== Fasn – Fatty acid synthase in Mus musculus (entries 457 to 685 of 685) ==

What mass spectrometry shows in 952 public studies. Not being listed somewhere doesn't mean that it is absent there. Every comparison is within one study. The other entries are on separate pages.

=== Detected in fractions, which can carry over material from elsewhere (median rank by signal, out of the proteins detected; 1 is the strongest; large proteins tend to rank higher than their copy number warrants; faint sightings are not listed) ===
- kidney, nuclear extract	#510 of 7200 (1 study)
- embryonic stem cells, cell surface	#200 of 1000 (1 study)
- reprogrammed hepatocytes, culture medium	#250 of 1700 (1 study)
- brain, myelin	#250 of 1600 (1 study)
- B16-F10 cells, extracellular vesicles	#240 of 1400 (2 studies, 220 to 260)
- induced regulatory T cells, cell surface	#320 of 2400 (1 study)
- 3T3-J2 fibroblasts, culture medium	#220 of 1100 (1 study)
- liver, mitochondria	#280 of 1600 (4 studies, 76 to 590)
- B16-F1 cells, extracellular vesicles	#270 of 1500 (1 study)
- embryonic fibroblasts, culture medium	#330 of 2200 (2 studies, 160 to 490)
- brain, amyloid plaques	#180 of 610 (1 study)
- brain and spinal cord, myelin	#480 of 4400 (1 study)
- B16-F1R2 cells, extracellular vesicles	#280 of 1500 (1 study)
- brain, mitochondria	#380 of 2700 (2 studies, 360 to 410)
- iKras PDAC cells, RNA-bound proteins (OOPS interface)	#340 of 2200 (1 study)
- striatum, synaptosomes	#680 of 7800 (1 study)
- bone marrow-derived macrophages, extracellular vesicles	#230 of 830 (1 study)
- embryonic stem cells, chromatin	#470 of 3500 (3 studies, 340 to 1600)
- inferior colliculus, synaptosome-enriched P2 fraction	#560 of 4700 (1 study)
- E0771 LM2 cells, plasma membrane	#480 of 3300 (1 study)
- J774 macrophages, light membranes	#480 of 3100 (1 study)
- kidney, extracted fraction	#430 of 2300 (1 study)
- cerebral cortex, synaptic fraction	#370 of 1700 (1 study)
- dermal fibroblasts, culture medium	#310 of 1200 (2 studies, 100 to 520)
- embryonic stem cells, mitotic chromosomes	#510 of 3100 (1 study)
- Neuro-2a cells, soluble fraction	#330 of 1300 (1 study)
- B16-F10 cells, protein aggregates	#380 of 1400 (1 study)
- hippocampus, synaptosomes	#740 of 4900 (4 studies, 190 to 850)
- skeletal muscle, soluble fraction	#620 of 3100 (1 study)
- brown adipocytes, mitochondria	#640 of 3200 (1 study)
- brain, synaptosomes	#490 of 1800 (1 study)
- GT1-7 cells, light organelle pellet	#700 of 3500 (1 study)
- cerebellum, synaptic membranes	#660 of 3000 (1 study)
- GT1-7 cells, mitochondria	#710 of 3400 (1 study)
- retina, membranes	#840 of 4200 (1 study)
- retina photoreceptor segments, photoreceptor segments	#720 of 3000 (1 study)
- striatum, synaptic membranes	#710 of 2700 (2 studies, 580 to 830)
- heart left ventricle, soluble fraction	#1100 of 5500 (1 study)
- mesothelial cells, membranes	#1100 of 6000 (1 study)
- hippocampus, synaptic membranes	#810 of 2900 (1 study)
- embryonic stem cells, nuclear extract	#800 of 2700 (1 study)
- small intestinal epithelial cells, membranes	#1400 of 6400 (1 study)
- bone marrow, membranes	#1700 of 8500 (1 study)
- bone marrow neutrophils, neutrophil extracellular traps	#1300 of 4600 (1 study)
- pluripotent stem cells, chromatin	#1500 of 5600 (1 study)
- brain microvessels, microvascular fragments	#2400 of 9100 (1 study)

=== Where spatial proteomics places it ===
- cytosol	E14TG2a cells, RAW264.7 cells

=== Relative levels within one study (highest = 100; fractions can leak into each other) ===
- liver mitochondria 100, brown adipose tissue mitochondria 82, heart mitochondria 2, kidney mitochondria 1
- morula 100, blastocyst 63, 8-cell embryo 9, 1-cell embryo 7, down to 4-cell embryo 4
- right atrium 100, left atrium 74, right ventricle 32, left ventricle 18
- liver 100, lung 64, telencephalon 52, spleen 51, down to heart 30
- liver 100, brain 24, kidney 12
- thymus 100, spleen 43, lung 19, kidney 10
- blastocyst 100, morula 91, 8-cell embryo 67, 4-cell embryo 45, down to MII oocytes 35
- tendon 100, muscle-tendon junction 6, skeletal muscle 1
- BV-2 cells 100, cultured microglia 39, microglia 15
- liver 100, kidney 44, brain 26
- subcutaneous white adipose tissue 100, gonadal adipose tissue 85, lung 20, liver 18, down to heart 1
- sciatic nerve 100, dorsal root ganglion 59, paw skin 55, dorsal spinal cord 40
- fractions of neural stem cells: cytosol 100, whole 50, nucleus 7
- fractions of 4T1 cells: small extracellular vesicles 100, large extracellular vesicles 96, 2800 g pellet 79, blebbisomes 35, down to motile vesicles 14

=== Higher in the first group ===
- low-quality vs standard-quality feeder layer, medium at 6 h — conditioned medium of lethally irradiated mouse 3T3-J2 fibroblast feeder cells — 1.7x (n=3)
- low-quality vs standard-quality feeder layer, medium at 16 h — conditioned medium of lethally irradiated mouse 3T3-J2 fibroblast feeder cells — 1.7x (n=3)
- 8-cell embryo vs 4-cell embryo — mouse oocytes and preimplantation embryos — 1.5x (n=3)
- trametinib plus nintedanib (3 days) vs untreated — secreted proteins in concentrated culture supernatant of mouse 9091 pancreatic cancer cells — 1.7x (n=3)
- obese vs lean mice, ultracentrifugation-isolated AdEVs — adipocyte-derived extracellular vesicles from epididymal white adipose tissue of male C57BL/6J mice, isolated by ultracentrifugation — 1.6x (n=4)
- obese vs lean mice, SEC-isolated AdEVs — adipocyte-derived extracellular vesicles from epididymal white adipose tissue of male C57BL/6J mice, isolated by size-exclusion chromatography — 3.6x (n=4)
- angiotensin II infusion vs saline — aorta segments of adult male Apoe-/- mice — 2x (n=48)
- angiotensin II infusion vs saline — aorta segments of adult male Ldlr-/- mice — 2.3x (n=48)
- LPS + IL-4 stimulation vs naive — primary B cells from mouse lymph nodes, activated in culture — 7.2x (n=3)
- activated vs naive — primary B cells from mouse lymph nodes — 5.3x (n=3)
- LPS and IL-4 (24 h) vs naive — CD19+ B cells sorted from lymph nodes of adult C57BL/6 mice — 5x (n=3)
- anti-CD40 (40 h) vs naive — B cells purified from lymph nodes of adult C57BL/6 mice — 2.1x (n=3)
- anti-CD40 + IL-4 (40 h) vs naive — B cells purified from lymph nodes of adult C57BL/6 mice — 4.5x (n=3)
- anti-IgM (40 h) vs naive — B cells purified from lymph nodes of adult C57BL/6 mice — 3.2x (n=3)
- anti-IgM + anti-CD40 (40 h) vs naive — B cells purified from lymph nodes of adult C57BL/6 mice — 4.5x (n=3); this study has 2 more such comparisons
- 5 days after Trypanosoma brucei brucei infection vs before infection, in control Black mice — blood plasma of C57BL/6 (Black) mice — 5.7x (n=4)
- 5 days after Trypanosoma brucei brucei infection vs before infection, in haptoglobin-knockout mice — blood plasma of haptoglobin-knockout mice — 5.3x (n=4)
- leukemia with heterozygous mutant IL7R vs control pro/pre-B cells — sorted CD45-intermediate B220-intermediate IgM-negative pro- and pre-B cell precursors from bone marrow of mice — 1.6x (n=3)
- leukemia with homozygous mutant IL7R vs control pro/pre-B cells — sorted CD45-intermediate B220-intermediate IgM-negative pro- and pre-B cell precursors from bone marrow of mice — 1.8x (n=3)
- amyloid plaques of APPPS1-21 mice vs regions of non-transgenic littermates — laser-microdissected brain tissue regions of mice — 2.2x (n=6)
- cold (6 °C) for 3 days vs thermoneutrality (30 °C) — crude mitochondrial fraction from brown adipose tissue of adult mice — 3.9x (n=3)
- cold (6 °C) for 7 days vs thermoneutrality (30 °C) — crude mitochondrial fraction from brown adipose tissue of adult mice — 19x (n=3)
- 24 h anti-CD3/CD28 activation vs resting, wild type — naive CD4 T cells sorted from lymph nodes of mice — 2.4x (n=3)
- CD3/CD28 stimulation for 48 h vs not stimulated, Foxk1 knockout — CD8+ T cells from wild-type mice — 4x (n=4)
- epiblast-like cells (48 h differentiation) vs naive embryonic stem cells, both wild type — epiblast-like cells differentiated for 48 h from mouse J1 embryonic stem cells vs naive mouse J1 embryonic stem cells cultured in 2i/LIF — 2.5x (n=3)
- COX10 knockout vs wild type — gastrocnemius muscle of adult male mice — 2.3x (n=3)
- 48 h vs 0 h — mouse embryonic stem cell-derived gastruloids — 1.6x (n=3)
- 72 h vs 0 h — mouse embryonic stem cell-derived gastruloids — 1.8x (n=3)
- 96 h vs 0 h — mouse embryonic stem cell-derived gastruloids — 1.6x (n=3)
- 120 h vs 0 h — mouse embryonic stem cell-derived gastruloids — 1.6x (n=3)
- 4 weeks vs 1 week of age — kidney of C57BL/6J mice — 2.7x (n=10)
- ethanol vs untreated, in Bbs4 knockout cells — mouse kidney medullary (KM) cells — 1.6x (n=3)
- Coasy ASO vs control ASO, both on CDAHFD — liver of mice — 2.5x (n=6)
- NPLC0393 vs no NPLC0393, both with CCl4 — liver of male C57BL/6 mice — 1.4x (n=3)
- 4 weeks vs 1 week of age — liver of C57BL/6J mice — 13x (n=10)
- high-fat diet vs regular chow diet, 3 months — liver of Ldlr-deficient mice — 2x (n=6)
- high-fat diet vs regular chow diet, 6 months — liver of Ldlr-deficient mice — 2.2x (n=6)
- 30 °C vs 22 °C housing, both on fast food-mimicking diet for 16 weeks — liver of adult male mice — 2.1x (n=7)
- Nedd4-2 conditional knockout vs control, both on vehicle food — lungs of adult mice with doxycycline-inducible Nedd4-2 deletion in lung epithelial cells and littermate controls — 1.6x (n=8)
- IL-4 and IL-33 vs untreated — cultured primary mouse mast cells — 1.8x (n=4)
- IgE, IL-4 and IL-33 vs untreated — cultured primary mouse mast cells — 2.3x (n=4)
- APP NL-G-F knock-in vs wild type, 6 months old — CD11b-positive microglia isolated from cerebrum of mice — 2x (n=3)
- APP NL-G-F knock-in vs wild type, 12 months old — CD11b-positive microglia isolated from cerebrum of mice — 1.8x (n=3)
- 8F mini-oocytes (day 21) vs in vivo fully grown oocytes — oocyte-like cells (mini-oocytes) induced in culture from mouse embryonic stem cells vs fully grown oocytes collected from ovaries of mice — 1.6x (n=3)
- morula vs 8-cell embryo — mouse oocytes and pre-implantation embryos, zona pellucida removed — 11x (n=2)
- 24 h activation with anti-CD3/CD28 vs resting, young mice — naive CD4+ T cells purified from spleens of mice — 3.5x (n=3)
- postnatal day 5 vs day 2 — oocytes isolated from mouse ovaries — 1.8x (n=6)
- postnatal day 21 vs day 15 — oocytes isolated from mouse ovaries — 1.6x (n=6)
- hormone pellet (8 weeks) vs untreated — prostate tissue of mice — 2.1x (n=7)
- cligosiban vs vehicle gel, both with imiquimod — back skin of adult mice — 1.6x (n=6)
- activated (CD11a-positive) vs control (CD11a-negative) CD4+ T cells, in wild-type mice — flow-sorted splenic CD4+ T cells from Plasmodium chabaudi-infected mice at day 6 of infection — 1.9x (n=3)
- activated (CD11a-positive) vs control (CD11a-negative) CD4+ T cells, in P2rx7 knockout mice — flow-sorted splenic CD4+ T cells from Plasmodium chabaudi-infected mice at day 6 of infection — 2.2x (n=3)
- cold (5 °C) vs thermoneutral (30 °C), 3 weeks — subcutaneous white adipose tissue of male C57BL/6J mice — 3x (n=5)
- Pax6+/- mutant vs Pax6+/+ control, basal tears — tears of adult female mice — 1.5x (n=5)
- NHWD870 (4 mg/kg, 3 weeks) vs untreated — testis of six-week-old male C57 mice — 1.6x (n=3)
- 5% protein vs 20% protein diet, both high-carbohydrate, wild type — white adipose tissue of mice — 2.9x (n=4)

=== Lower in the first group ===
- Lactobacillus reuteri lysate vs untreated, day 8 of differentiation — 3T3-L1 adipocytes differentiated in culture — 3.6x (n=4)
- Eif4a1 knockout vs wild type — splenic B cells from Cd23-cre mice activated for 24 h on CD40L-expressing feeder cells with IL-4 — 1.9x (n=3)
- rapamycin vs no rapamycin, both with anti-IgM + anti-CD40 + IL-4 — primary B cells from mouse lymph nodes, activated in culture — 1.8x (n=3)
- quizartinib (24 h) vs untreated — mouse Ba/F3 cells expressing FLT3-ITD with the insertion in the juxtamembrane domain — 1.6x (n=4)
- 4 weeks vs 1 week of age — brain of C57BL/6J mice — 2x (n=9)
- high-fat diet vs normal chow diet — interscapular brown adipose tissue of mice — 5.3x (n=4)
- 12 weeks high-fat diet vs chow diet, in wild type — brown adipose tissue of mice — 3.7x (n=4)
- diet-induced obesity (high-fat diet) vs normal chow control — brown adipose tissue of adult male C57BL/6J mice — 1.8x (n=6)
- C. rodentium-attached vs non-attached cells, wild-type infection at 6 dpi — EpCAM+ colonic epithelial cells sorted from distal colon of C57BL/6 mice — 1.5x (n=3)
- C. rodentium-attached vs non-attached cells, CRM12 infection at 6 dpi — EpCAM+ colonic epithelial cells sorted from distal colon of C57BL/6 mice — 1.6x (n=3)
- CYLD-deficient vs wild-type, day 3 of reprogramming — mouse embryonic fibroblasts and early iPSC colonies during reprogramming with Yamanaka factors — 2.2x (n=3)
- CYLD-deficient vs wild-type, day 4 of reprogramming — mouse embryonic fibroblasts and early iPSC colonies during reprogramming with Yamanaka factors — 2.2x (n=3)
- mTOR inhibitor (24 h) vs untreated — mouse E14 embryonic stem cells — 1.9x (n=3)
- mTOR inhibitor (48 h) vs untreated — mouse E14 embryonic stem cells — 1.8x (n=3)
- 8 weeks high-fat diet vs 8 weeks regular chow — epididymal visceral white adipose tissue of mice — 4.7x (n=5)
- 4 weeks high-fat diet then 4 weeks chow vs 8 weeks regular chow — epididymal visceral white adipose tissue of mice — 7.6x (n=5)
- medium from Atg7 knockout adipocytes vs medium from wild type adipocytes, both on high-fat diet — medium conditioned for 24 h by gonadal white adipose tissue adipocytes from high-fat-diet-fed mice — 3.4x (n=4)
- high-fat diet-induced obesity vs chow-fed control — inguinal white adipose tissue of adult male C57BL/6J mice — 1.9x (n=5)
- Slc33a1 knockout with empty vector vs Slc33a1 cDNA add-back — Slc33a1 knockout KPK mouse lung cancer cells — 1.3x (n=3)
- DEN-induced tumor vs saline-treated liver — mitochondria isolated from liver of adult C3H/HeJ mice — 1.8x (n=8)
- Apc/Smad4 intestinal cancer cachexia vs wild-type littermates, females — liver of C57BL/6N-background mice — 1.6x (n=2)
- CDAHFD vs regular chow — liver of mice — 4.2x (n=6)
- MYC-driven hepatocellular carcinoma (MYC on) vs normal liver (MYC off) — liver of LAP-tTA/tetO-MYC mice — 2.2x (n=9)
- high-fat diet alternating with ketogenic diet vs high-fat diet alone — liver of adult male C57BL/6J mice — 4.2x (n=2)
- hepatocyte Tsc1 knockout with RagA GTP vs wild type — livers of adult female mice after 24 h fasting — 1.7x (n=4)
- high-fat diet with ethanol in drinking water vs untreated — peptidisc membrane protein library from liver of mice — 1.8x (n=3)
- liver-specific Lonp1 knockout vs wild type — liver of mice — 4.5x (n=3)
- cold (5 °C) vs thermoneutral (30 °C), 3 weeks — liver of male C57BL/6J mice — 1.7x (n=8)
- arachidonic acid-rich ARASCO oil diet vs standard HFFC diet, in Faah S268D knock-in mice — liver of adult mice fed a high-fat, high-fructose, high-cholesterol (HFFC) diet — 1.9x (n=7)
- long-acting glucagon analogue vs vehicle, chow diet — liver of mice — 1.9x (n=4)
- high-fat diet vs low-fat diet — liver of mice — 2.2x (n=5)
- alectinib vs DMSO — mouse lung tumor-derived cells expressing Eml4-Alk variant 1 — 2.3x (n=4)
- lorlatinib vs DMSO — mouse lung tumor-derived cells expressing Eml4-Alk variant 1 — 1.8x (n=4)
- lorlatinib vs DMSO — mouse lung tumor-derived cells expressing Eml4-Alk variant 3 — 1.7x (n=4)
- day 21 vs day 7 of osteogenic differentiation — matrix vesicles isolated from extracellular matrix of MC3T3-E1 mouse osteoblast cultures — 1.4x (n=3)
- tirapazamine-resistant subline (kept in 5 µM tirapazamine) vs parental line — mouse MH22a hepatoma cells — 1.7x (n=3)
- old vs young — FACS-sorted muscle stem cells (satellite cells) from hindlimb muscle of mice — 1.9x (n=8)
- postnatal day 10 vs day 5 — oocytes isolated from mouse ovaries — 1.5x (n=6)
- zygotene vs leptotene spermatocytes — sorted male germ cells from mouse testis — 1.8x (n=3)
- high-fat diet vs control diet — subcutaneous white adipose tissue of adult male C57BL/6 mice — 2.4x (n=6)
- high-fat diet in low responders vs control diet — subcutaneous white adipose tissue of adult male C57BL/6 mice — 2.3x (n=5)
- corneal abrasion (18 h) vs basal, in Pax6+/- mutant mice — tears of adult male mice — 1.5x (n=5)
- high-fat diet vs control diet — visceral white adipose tissue of adult male C57BL/6 mice — 2.4x (n=6)
- high-fat diet in low responders vs control diet — visceral white adipose tissue of adult male C57BL/6 mice — 2x (n=6)

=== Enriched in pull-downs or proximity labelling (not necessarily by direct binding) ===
- anti-MYT1L pull-down vs IgG control, in wild-type mice — immunoprecipitates from brain hemispheres of newborn (P0) mice — 450x (n=3)
- anti-MYT1L pull-down vs IgG control, in heterozygous Myt1l mutant mice — immunoprecipitates from brain hemispheres of newborn (P0) mice — 530x (n=3)
- anti-MYT1L pull-down vs IgG control, in homozygous Myt1l mutant mice — immunoprecipitates from brain hemispheres of newborn (P0) mice — 620x (n=3)
- TurboID-expressing cells vs untransduced cells, both with biotin and PBS — streptavidin pull-downs of biotinylated proteins from BV-2 mouse microglia expressing TurboID alone vs streptavidin pull-downs of biotinylated proteins from untransduced BV-2 mouse microglia — 19x (n=3)
- DPPA3-FLAG anti-FLAG pull-down vs control IgG — anti-FLAG pull-downs from formaldehyde-crosslinked doxycycline-inducible Dppa3-FLAG mouse embryonic stem cells — 4.3x (n=3)
- hydroxylamine-treated vs no-hydroxylamine control, untreated cells — acyl-biotin exchange pull-downs from immortalized mouse bone marrow-derived macrophages — 2.4x (n=3)

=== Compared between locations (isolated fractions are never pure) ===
- MoVes vs small EVs — extracellular vesicles from mouse 4T1 breast cancer cells — 6.5x lower (n=3)
- MoVes vs large EVs — extracellular vesicles from mouse 4T1 breast cancer cells — 8x lower (n=3)
- brain capillary fraction vs whole brain lysate — Mus musculus — 11x lower (n=4)
- isolated brain endothelial cells vs full brain tissue — Mus musculus — 7.6x lower (n=4)
- GFP-positive interneurons vs GFP-negative cells, both from sham mice — Mus musculus — 1.7x higher (n=6)
- cTECs vs mTECs — Mus musculus — 1.8x higher (n=3)
- distal vs proximal colon epithelium — Mus musculus — 1.6x higher (n=4)
- heart vs brown adipose tissue — Mus musculus mitochondria — 36x lower (n=5)
- kidney vs liver — Mus musculus mitochondria — 59x lower (n=5)
- kidney vs brain — Mus musculus — 2x lower (n=2)
- kidney vs brain — Mus musculus — 1.7x higher (n=2)
- kidney vs liver, ZT4 — Mus musculus nuclear extract — 7.1x lower (n=3)
- kidney vs liver, ZT7 — Mus musculus nuclear extract — 8x lower (n=3)
- kidney vs liver, ZT10 — Mus musculus nuclear extract — 5.1x lower (n=3)
- left atrium vs left ventricle — heart tissue of mice — 3.9x higher (n=3)
- liver vs heart — Mus musculus mitochondria — 45x higher (n=5)
- lobule layer 8 vs lobule layer 1 — hepatocytes sorted by CD73 and E-cadherin from mouse liver — 2x higher (n=5)
- liver vs kidney — Mus musculus — 2.2x higher (n=4)
- liver vs brain — Mus musculus — 4.1x higher (n=2)
- pericentric heterochromatin vs whole nuclei, liver — Mus musculus liver — 59x lower (n=3)
- liver vs brain — Mus musculus — 3.8x higher (n=2)
- lung vs kidney — Mus musculus — 1.5x higher (n=3)
- lung vs liver — Mus musculus membranes — 3.1x lower (n=3)
- lung vs liver, ZT7 — Mus musculus nuclear extract — 3.3x lower (n=3)
- lung vs liver, ZT10 — Mus musculus nuclear extract — 5.3x lower (n=3)
- nucleus vs whole cell input — mouse neural stem cells — 7.2x lower (n=4)
- nucleus vs cytosol — mouse neural stem cells — 14x lower (n=4)
- pDC vs cDC1 — Mus musculus — 1.7x lower (n=4)
- podocytes vs endothelial cells — Mus musculus — 1.8x lower (n=5)
- outer nuclear layer vs photoreceptor segments, in control mice — Mus musculus — 2.6x higher (n=6)
- right atrium vs right ventricle — heart tissue of mice — 3.1x higher (n=3)
- exosomes vs parental cell lysate — Mus musculus T-cell blasts — 3.8x higher (n=3)
- tendon vs central muscle — soleus muscle of mice, dissected into parts — 52x higher (n=4)
- tendon vs muscle-tendon junction — soleus muscle of mice, dissected into parts — 17x higher (n=4)
- thymus vs spleen — Mus musculus — 2.1x higher (n=3)

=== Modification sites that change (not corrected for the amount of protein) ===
- K1071 ubiquitination (K-GG remnant) (P19096): high-fat diet-induced obesity vs lean chow diet — epididymal white adipose tissue of male C57BL/6J mice — 2.3x lower (n=3)
- K1826 ubiquitination (K-ε-GG remnant) (P19096): high-fat diet vs low-fat diet — liver of mice — quantified only in low-fat diet (n=5)
- K1878 ubiquitination (K-ε-GG remnant) (P19096): high-fat diet vs low-fat diet — liver of mice — 2.3x lower (n=5)
- S1483 phosphorylation (P19096): pilocarpine-induced status epilepticus vs mock treatment, both 24 h after, diazepam given to both — hippocampus of adult male C57BL/6N mice — 1.3x higher (n=4)
- S1577 phosphorylation (P19096): dexamethasone vs untreated, both unstimulated — mouse 3T3-L1 adipocytes differentiated in culture — 2.3x lower (n=4)
- S1577 phosphorylation (P19096): TNF vs untreated, both unstimulated — mouse 3T3-L1 adipocytes differentiated in culture — 4x lower (n=4)
- S1720 phosphorylation (P19096): TNF vs untreated, both insulin-stimulated — mouse 3T3-L1 adipocytes differentiated in culture — 5.9x lower (n=4)
- S207 phosphorylation (P19096): BCNU and auranofin (2 h) vs untreated, both stimulated with insulin — 3T3-L1 adipocytes differentiated in culture from fibroblasts — 1.6x higher (n=4)
- S207 phosphorylation (P19096): dexamethasone vs untreated, both unstimulated — mouse 3T3-L1 adipocytes differentiated in culture — 1.8x lower (n=4)
- S207 phosphorylation (P19096): HBSS starvation (1 h) vs fed DMEM, in ULK1-re-expressing cells — ULK1/ULK2 double knockout mouse embryonic fibroblasts — 2.1x higher (n=5)
- S2186 phosphorylation (P19096): pilocarpine-induced status epilepticus vs mock treatment, both 24 h after, diazepam given to both — hippocampus of adult male C57BL/6N mice — 1.8x higher (n=4)
- S2190 phosphorylation (P19096): TNF vs untreated, both insulin-stimulated — mouse 3T3-L1 adipocytes differentiated in culture — 2x lower (n=4)
- S2190 phosphorylation (P19096): dexamethasone vs untreated, both unstimulated — mouse 3T3-L1 adipocytes differentiated in culture — 1.8x lower (n=4)
- S2190 phosphorylation (P19096): TNF vs untreated, both unstimulated — mouse 3T3-L1 adipocytes differentiated in culture — 2.4x lower (n=4)
- S2201 phosphorylation (P19096): dexamethasone vs untreated, both insulin-stimulated — mouse 3T3-L1 adipocytes differentiated in culture — 2x lower (n=4)
- S2201 phosphorylation (P19096): TNF vs untreated, both insulin-stimulated — mouse 3T3-L1 adipocytes differentiated in culture — 2.5x lower (n=4)
- S2201 phosphorylation (P19096): dexamethasone vs untreated, both unstimulated — mouse 3T3-L1 adipocytes differentiated in culture — 2x lower (n=4)
- S2201 phosphorylation (P19096): TNF vs untreated, both unstimulated — mouse 3T3-L1 adipocytes differentiated in culture — 2.6x lower (n=4)
- S980 phosphorylation (P19096): BCNU and auranofin (2 h) vs untreated, both stimulated with insulin — 3T3-L1 adipocytes differentiated in culture from fibroblasts — 4.1x higher (n=4)
- T2192 phosphorylation (P19096): pilocarpine-induced status epilepticus vs mock treatment, both 4 h after, diazepam given to both — hippocampus of adult male C57BL/6N mice — 1.4x higher (n=4)
- T2192 phosphorylation (P19096): pilocarpine-induced status epilepticus vs mock treatment, both 24 h after, diazepam given to both — hippocampus of adult male C57BL/6N mice — 1.6x higher (n=4)
- T976 phosphorylation (P19096): chronic insulin vs untreated, both insulin-stimulated — mouse 3T3-L1 adipocytes differentiated in culture — 1.9x lower (n=4)
- T976 phosphorylation (P19096): dexamethasone vs untreated, both insulin-stimulated — mouse 3T3-L1 adipocytes differentiated in culture — 1.9x lower (n=4)
- T976 phosphorylation (P19096): TNF vs untreated, both insulin-stimulated — mouse 3T3-L1 adipocytes differentiated in culture — 2.6x lower (n=4)
- T976 phosphorylation (P19096): dexamethasone vs untreated, both unstimulated — mouse 3T3-L1 adipocytes differentiated in culture — 2.5x lower (n=4)
- T976 phosphorylation (P19096): TNF vs untreated, both unstimulated — mouse 3T3-L1 adipocytes differentiated in culture — 3.5x lower (n=4)
- T976 phosphorylation (P19096): HBSS starvation (1 h) vs fed DMEM, in ULK1-re-expressing cells — ULK1/ULK2 double knockout mouse embryonic fibroblasts — 1.6x higher (n=5)